== Glycine max HB2 (Anaerobic nitrite reductase Hb2) ==

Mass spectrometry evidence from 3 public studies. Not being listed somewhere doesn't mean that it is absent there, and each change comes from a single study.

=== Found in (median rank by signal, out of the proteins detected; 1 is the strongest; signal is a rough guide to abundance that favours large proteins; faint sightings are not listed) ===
• seed — #2100 of 3500 (1 study)
• alternative protein food — #2800 of 4300 (1 study)

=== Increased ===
• roots including hypocotyl of 4-day-old soybean seedlings, cultivar Enrei; flooding (2 days) vs non-flooded, in wild type: 230× (n=3)